Vibrio cholerae luxO knockout versus wild type: whole-cell proteome [1-164 of 656]

LuxO is a sigma-54-dependent response regulator that, at low cell density, activates the Qrr small RNAs, which in turn block translation of the quorum-sensing master regulator HapR. Deleting luxO locks cells into the high-density state, with HapR constitutively active. Whole-cell proteomes of the luxO knockout and wild type were compared by TMT proteomics.

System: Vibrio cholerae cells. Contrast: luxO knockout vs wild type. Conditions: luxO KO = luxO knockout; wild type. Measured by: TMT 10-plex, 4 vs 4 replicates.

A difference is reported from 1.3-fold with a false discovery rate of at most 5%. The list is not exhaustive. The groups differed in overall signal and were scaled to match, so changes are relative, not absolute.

Of 2189 proteins compared, 330 were higher and 326 lower in “luxO KO” than in “wild type”.

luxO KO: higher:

| Symbol | Accession | Name | Factor | Replicates agreeing |
| --- | --- | --- | --- | --- |
| VC_1415 | H9L4Q3 | Hcp protein | 20-fold | 4/4 |
| VC_A0689 | Q9KLQ3 | Phasin_2 domain-containing protein | 12-fold | 4/4 |
| VC_A0688 | Q9KLQ4 | Polyhydroxyalkanoic acid synthase | 8-fold | 4/4 |
| VC_A0883 | Q9KL64 | Non-hemolytic enterotoxin lytic component L1 | 7.5-fold | 4/4 |
| VC_A0882 | Q9KL65 | Non-hemolytic enterotoxin lytic component L1 | 5.2-fold | 4/4 |
| VC_A0877 | Q9KL70 | Hydrolase, putative | 5.1-fold | 4/4 |
| VC_A0690 | Q9KLQ2 | Acetyl-CoA acetyltransferase | 4.6-fold | 4/4 |
| VC_A0881 | Q9KL66 | Inclusion body protein | 4.2-fold | 4/4 |
| VC_A0884 | Q9KL63 | Non-hemolytic enterotoxin lytic component L1 | 4-fold | 4/4 |
| VC_2705 | Q9KNM7 | Sodium/solute symporter, putative | 3.9-fold | 4/4 |
| VC_1362 | Q9KS97 | Amino acid ABC transporter, periplasmic amino acid-binding protein | 3.9-fold | 4/4 |
| VC_A0738 | Q9KLK5 | TraF protein | 3.9-fold | 4/4 |
| VC_1591 | Q9KRP5 | Oxidoreductase, short-chain dehydrogenase/reductase family | 3.9-fold | 4/4 |
| VC_0736 | Q9KTZ4 | Isocitrate lyase | 3.9-fold | 4/4 |
| VC_A0978 | Q9KKX2 | Amino acid ABC transporter, periplasmic amino acid-binding protein, putative | 3.8-fold | 4/4 |
| VC_1590 | Q9KRP6 | Acetolactate synthase | 3.5-fold | 4/4 |
| acsA | Q9KV59 | Acetyl-coenzyme A synthetase | 3.4-fold | 4/4 |
| VC_A0031 | Q9KND4 | Methyl-accepting chemotaxis protein | 3.4-fold | 4/4 |
| VC_A0268 | Q9KMQ2 | Methyl-accepting chemotaxis protein | 3.3-fold | 4/4 |
| VC_A0032 | Q9KND3 | Uncharacterized protein | 3.2-fold | 4/4 |
| VC_A1113 | Q9KKJ4 | Putrescine-binding periplasmic protein | 3.1-fold | 4/4 |
| VC_1334 | Q9KSC4 | Tricarboxylic transport TctC | 3-fold | 4/4 |
| cobB | Q9KRX4 | NAD-dependent protein deacylase | 3-fold | 4/4 |
| crl | Q9KPT7 | Sigma factor-binding protein Crl | 3-fold | 4/4 |
| cheR2 | Q9KS61 | Chemotaxis protein methyltransferase 2 | 3-fold | 4/4 |
| VC_A1087 | Q9KKL6 | Anti-sigma F factor antagonist, putative | 3-fold | 4/4 |
| VC_A1092 | Q9KKL2 | Methyl-accepting chemotaxis protein | 2.9-fold | 4/4 |
| VC_A0160 | Q9KN06 | Aromatic amino acid permease | 2.9-fold | 4/4 |
| VC_A0900 | Q9KL48 | Lactamase_B domain-containing protein | 2.9-fold | 4/4 |
| VC_1402 | Q9KS58 | Purine-binding chemotaxis protein Chew, putative | 2.8-fold | 4/4 |
| VC_A0691 | Q9KLQ1 | Acetoacetyl-CoA reductase | 2.8-fold | 4/4 |
| VC_1332 | Q9KSC6 | DUF112 domain-containing protein | 2.8-fold | 4/4 |
| VC_A0108 | Q9KN57 | Type VI secretion system contractile sheath large subunit | 2.8-fold | 4/4 |
| VC_A1034 | Q9KKR7 | Methyl-accepting chemotaxis protein | 2.8-fold | 4/4 |
| VC_A1033 | Q9KKR8 | Extracellular solute-binding protein, putative | 2.8-fold | 4/4 |
| hap | P24153 | Hemagglutinin/proteinase | 2.8-fold | 4/4 |
| VC_A0639 | Q9KLV2 | AcrA/AcrE family protein | 2.7-fold | 4/4 |
| VC_A0116 | Q9KN49 | ClpB protein | 2.7-fold | 4/4 |
| VC_A1088 | Q9KKL5 | Methyl-accepting chemotaxis protein | 2.7-fold | 4/4 |
| tnaA | Q9KN05 | Tryptophanase | 2.6-fold | 4/4 |
| VC_A0071 | Q9KN94 | Phosphate transport system permease protein | 2.6-fold | 4/4 |
| VC_A0115 | Q9KN50 | DotU domain-containing protein | 2.6-fold | 4/4 |
| VC_1248 | Q9KSK8 | Methyl-accepting chemotaxis protein | 2.6-fold | 4/4 |
| VC_A1094 | Q9KKL0 | Purine-binding chemotaxis protein CheW | 2.6-fold | 2/2 |
| VC_1370 | Q9KS89 | GGDEF family protein | 2.6-fold | 4/4 |
| VC_1284 | Q9KSH2 | 6-phospho-beta-glucosidase | 2.6-fold | 4/4 |
| VC_1403 | Q9KS57 | Methyl-accepting chemotaxis protein | 2.6-fold | 4/4 |
| VC_1189 | Q9KSR7 | Uncharacterized protein | 2.6-fold | 2/2 |
| VC_1643 | Q9KRJ7 | Methyl-accepting chemotaxis protein | 2.5-fold | 4/4 |
| katG | Q9KRS6 | Catalase-peroxidase | 2.5-fold | 4/4 |
| VC_1549 | Q9KRT7 | Glycerol-3-phosphate ABC transporter, periplasmic glycerol-3-phosphate-binding protein | 2.5-fold | 4/4 |
| VC_0734 | Q9KTZ6 | Malate synthase | 2.5-fold | 4/4 |
| VC_A0645 | Q9KLU6 | VOC domain-containing protein | 2.5-fold | 4/4 |
| VC_1398 | Q9KS62 | Chemotaxis protein CheY | 2.4-fold | 4/4 |
| VC_1397 | Q9KS63 | Phosphorelay protein LuxU | 2.4-fold | 4/4 |
| VC_A0813 | Q9KLD3 | Aminopeptidase | 2.4-fold | 4/4 |
| VC_A1039 | Q9KKR3 | Amino acid ABC transporter, periplasmic amino acid-binding protein | 2.4-fold | 4/4 |
| VC_A0155 | Q9KN11 | NADH dehydrogenase, putative | 2.4-fold | 4/4 |
| VC_1394 | Q9KS65 | Methyl-accepting chemotaxis protein | 2.3-fold | 4/4 |
| VC_A0106 | Q9KN59 | Sel1 repeat family protein | 2.3-fold | 4/4 |
| VC_A1095 | Q9KKK9 | Phosphorelay protein LuxU | 2.3-fold | 4/4 |
| VC_1603 | Q9KRN3 | PBPb domain-containing protein | 2.3-fold | 4/4 |
| VC_A0080 | Q9KN85 | GGDEF family protein | 2.2-fold | 4/4 |
| VC_1821 | Q9KR26 | PTS system, fructose-specific IIBC component | 2.2-fold | 4/4 |
| VC_0976 | Q9KTC6 | Protein QmcA | 2.2-fold | 4/4 |
| VC_1349 | Q9KSB0 | Phosphorelay protein LuxU | 2.2-fold | 4/4 |
| luxU | Q9KT83 | Phosphorelay protein LuxU | 2.2-fold | 4/4 |
| VC_2264 | Q9KPU8 | UPF0325 protein VC_2264 | 2.2-fold | 4/4 |
| VC_1868 | Q9KQX9 | Methyl-accepting chemotaxis protein | 2.2-fold | 4/4 |
| VC_1710 | Q9KRD2 | PAS/EAL family protein | 2.2-fold | 4/4 |
| VC_A0178 | Q9KMY8 | FrnE protein | 2.2-fold | 4/4 |
| VC_0089 | Q9KVQ2 | Cytochrome c551 peroxidase | 2.2-fold | 4/4 |
| VC_1641 | Q9KRJ9 | EAL domain-containing protein | 2.1-fold | 4/4 |
| VC_A0988 | Q9KKW2 | Methyl-accepting chemotaxis protein | 2.1-fold | 4/4 |
| VC_1216 | Q9KSP0 | GGDEF family protein | 2.1-fold | 4/4 |
| VC_A1054 | Q9KKP8 | NAD(P)-bd_dom domain-containing protein | 2.1-fold | 4/4 |
| VC_1952 | Q9KQP6 | Chitinase | 2.1-fold | 2/2 |
| VC_A0112 | Q9KN53 | FHA domain-containing protein | 2.1-fold | 4/4 |
| VC_0365 | Q9KUZ3 | Bacterioferritin | 2.1-fold | 4/4 |
| VC_0300 | Q9KV57 | Cyclic nucleotide-binding domain-containing protein | 2.1-fold | 4/4 |
| VC_A0981 | Q9KKW9 | PBPb domain-containing protein | 2.1-fold | 4/4 |
| VC_A0931 | Q9KL18 | 3'3'-cGAMP-specific phosphodiesterase 3 | 2.1-fold | 4/4 |

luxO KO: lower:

| Gene | Accession | Name | Factor | Replicates agreeing |
| --- | --- | --- | --- | --- |
| luxO | Q9KT84 | Regulatory protein LuxO | 5.5-fold | 4/4 |
| VC_0880 | Q9KTM2 | Efflux pump component MtrF | 3.3-fold | 4/4 |
| tcpP | P29485 | Toxin coregulated pilus biosynthesis protein P | 3.3-fold | 2/2 |
| VC_0706 | Q9KU23 | Sigma-54 modulation protein, putative | 3-fold | 4/4 |
| tcpH | P29489 | Toxin coregulated pilus biosynthesis protein H | 2.9-fold | 2/2 |
| VC_0972 | Q9KTD0 | Porin, putative | 2.7-fold | 4/4 |
| glpK | Q9KLJ9 | Glycerol kinase | 2.7-fold | 4/4 |
| VC_1467 | Q9K2Q7 | HTH cro/C1-type domain-containing protein | 2.7-fold | 2/2 |
| VC_0200 | Q9KVE6 | Iron(III) compound receptor | 2.6-fold | 4/4 |
| VC_0010 | Q9KVX8 | Amino acid ABC transporter, periplasmic amino acid-binding portion | 2.5-fold | 4/4 |
| VC_A0898 | Q9KL50 | 6-phosphogluconate dehydrogenase, decarboxylating | 2.4-fold | 4/4 |
| VC_2305 | Q9KPR1 | Outer membrane protein OmpK | 2.3-fold | 4/4 |
| VC_A0779 | Q9KLG5 | DAO domain-containing protein | 2.3-fold | 4/4 |
| zwf | Q9KL52 | Glucose-6-phosphate 1-dehydrogenase | 2.2-fold | 4/4 |
| VC_A0859 | Q9KL87 | Oxidoreductase, aldo/keto reductase 2 family | 2.2-fold | 4/4 |
| VC_2044 | Q9KQF4 | Glutaredoxin | 2.2-fold | 2/2 |
| dns | P08038 | Extracellular deoxyribonuclease | 2.1-fold | 4/4 |
| VC_0522 | Q9KUJ8 | Beta-ketoadipate enol-lactone hydrolase, putative | 2.1-fold | 4/4 |
| VC_A0025 | Q9KNE0 | Transporter, NadC family | 2.1-fold | 4/4 |
| VC_0018 | Q9KVX0 | 16 kDa heat shock protein A | 2.1-fold | 4/4 |
| btuB | Q9KVI9 | Vitamin B12 transporter BtuB | 2.1-fold | 4/4 |
| VC_1579 | Q9KRQ7 | Enterobactin synthetase component F-related protein | 2-fold | 4/4 |
| VC_2647 | H9L4T0 | Transcriptional regulator | 2-fold | 4/4 |
| VC_A0843 | Q9KLA3 | Glyceraldehyde 3-phosphate dehydrogenase | 2-fold | 4/4 |
| VC_2434 | Q9KPD6 | Dehydrogenase | 1.9-fold | 4/4 |
| ompV | P06111 | Outer membrane protein OmpV | 1.9-fold | 4/4 |
| VC_A0068 | Q9KN97 | Methyl-accepting chemotaxis protein | 1.9-fold | 4/4 |
| VC_0612 | Q9KUB1 | Cellobiose/cellodextrin-phosphorylase, putative | 1.9-fold | 4/4 |
| VC_1577 | Q9KRQ9 | Lipid A biosynthesis lauroyl acyltransferase | 1.9-fold | 4/4 |
| apt | Q9KT52 | Adenine phosphoribosyltransferase | 1.9-fold | 4/4 |
| VC_0620 | Q9KUA3 | Peptide ABC transporter, periplasmic peptide-binding protein | 1.9-fold | 4/4 |
| VC_0687 | Q9KU42 | Carbon starvation protein A, putative | 1.9-fold | 4/4 |
| rplW | Q9KNY6 | Large ribosomal subunit protein uL23 | 1.9-fold | 4/4 |
| VC_A0576 | Q9KM13 | Heme transport protein HutA | 1.9-fold | 4/4 |
| VC_A0923 | Q9KL26 | Methyl-accepting chemotaxis protein | 1.9-fold | 4/4 |
| VC_A0663 | Q9KLS8 | Methyl-accepting chemotaxis protein | 1.9-fold | 4/4 |
| VC_2698 | Q9KNN3 | Aspartate ammonia-lyase | 1.8-fold | 4/4 |
| VC_1077 | Q9KT28 | Uncharacterized protein | 1.8-fold | 4/4 |
| rpsL | Q9KUZ9 | Small ribosomal subunit protein uS12 | 1.8-fold | 4/4 |
| VC_0616 | Q9KUA7 | Peptide ABC transporter, ATP-binding protein | 1.8-fold | 4/4 |
| rplT | P0A479 | Large ribosomal subunit protein bL20 | 1.8-fold | 4/4 |
| VC_1624 | Q9KRL3 | Carboxynorspermidine synthase | 1.8-fold | 4/4 |
| gpt | Q9KPT5 | Xanthine-guanine phosphoribosyltransferase | 1.8-fold | 4/4 |
| VC_1343 | Q9KSB5 | Peptidase, M20A family | 1.8-fold | 4/4 |
| pyrD | Q9KRZ2 | Dihydroorotate dehydrogenase (quinone) | 1.8-fold | 4/4 |
| fis | P64127 | DNA-binding protein Fis | 1.8-fold | 4/4 |
| VC_0617 | Q9KUA6 | Peptide ABC transporter, ATP-binding protein | 1.8-fold | 4/4 |
| VC_A0129 | Q9KN36 | Ribose ABC transporter, permease protein | 1.8-fold | 4/4 |
| VC_2681 | Q9KNQ0 | Malate oxidoreductase, putative | 1.8-fold | 4/4 |
| VC_0945 | Q9KTF7 | UPF0250 protein VC_0945 | 1.7-fold | 4/4 |
| VC_A0242 | Q9KMS8 | Hexulose-6-phosphate synthase SgbH, putative | 1.7-fold | 4/4 |
| VC_A0136 | Q9KN30 | Glycerophosphoryl diester phosphodiesterase | 1.7-fold | 4/4 |
| VC_2212 | H9L4T3 | Fe3+-citrate ABC transporter substrate-binding protein | 1.7-fold | 4/4 |
| VC_1890 | Q9KQV8 | NADH dehydrogenase | 1.7-fold | 4/4 |
| rpmG | Q9KVC7 | Large ribosomal subunit protein bL33 | 1.7-fold | 4/4 |
| VC_2637 | Q9KNU3 | Peroxiredoxin family protein/glutaredoxin | 1.7-fold | 4/4 |
| VC_0799 | Q9KTT9 | Citrate lyase alpha chain | 1.7-fold | 4/4 |
| rplU | Q9KUT0 | Large ribosomal subunit protein bL21 | 1.7-fold | 4/4 |
| rpmA | Q9KUS9 | Large ribosomal subunit protein bL27 | 1.7-fold | 4/4 |
| rplA | Q9KV33 | Large ribosomal subunit protein uL1 | 1.7-fold | 4/4 |
| VC_2699 | Q9KNN2 | Anaerobic C4-dicarboxylate transporter | 1.7-fold | 4/4 |
| pgl | Q9KL51 | 6-phosphogluconolactonase | 1.7-fold | 4/4 |
| tcpA | Q60153 | Toxin coregulated pilin | 1.7-fold | 2/2 |
| VC_A0006 | Q9KNF8 | Probable transcriptional regulatory protein VC_A0006 | 1.7-fold | 4/4 |
| rnb | Q9KLE1 | Exoribonuclease 2 | 1.7-fold | 4/4 |
| VC_0749 | Q9KTY1 | Iron-sulfur cluster assembly scaffold protein IscU | 1.7-fold | 4/4 |
| VC_0611 | Q9KUB2 | Phosphoglucomutase/phosphomannomutase, putative | 1.6-fold | 4/4 |
| rpmI | O68845 | Large ribosomal subunit protein bL35 | 1.6-fold | 4/4 |
| VC_A1063 | Q9KKN9 | Ornithine decarboxylase, inducible | 1.6-fold | 4/4 |
| rplI | Q9KUY9 | Large ribosomal subunit protein bL9 | 1.6-fold | 4/4 |
| rpmB | Q9KVC8 | Large ribosomal subunit protein bL28 | 1.6-fold | 4/4 |
| norM | Q9KRU4 | Multidrug resistance protein NorM | 1.6-fold | 2/2 |
| VC_0613 | Q9KUB0 | Beta-N-acetylhexosaminidase | 1.6-fold | 4/4 |
| VC_2222 | Q9KPZ0 | Smr domain-containing protein | 1.6-fold | 4/4 |
| gspK | Q9KUA9 | Glucosamine kinase GspK | 1.6-fold | 4/4 |
| rpmE | Q9KNQ2 | Large ribosomal subunit protein bL31 | 1.6-fold | 4/4 |
| rpsD | Q9KP07 | Small ribosomal subunit protein uS4 | 1.6-fold | 4/4 |
| rplP | Q9KNZ1 | Large ribosomal subunit protein uL16 | 1.6-fold | 4/4 |
| VC_0615 | Q9KUA8 | Endoglucanase-related protein | 1.6-fold | 4/4 |
| guaA | Q9KTW2 | GMP synthase [glutamine-hydrolyzing] | 1.6-fold | 4/4 |
| VC_2223 | Q9KPY9 | Pseudouridine synthase | 1.6-fold | 4/4 |
| dcuC | Q9KLS6 | Probable anaerobic C4-dicarboxylate transporter DcuC | 1.6-fold | 2/2 |

LuxO itself is among the most reduced proteins. The type VI secretion protein Hcp and the polyhydroxyalkanoate synthesis cluster are strongly raised. The virulence regulators TcpP and TcpH are lower, consistent with HapR repressing the virulence cascade.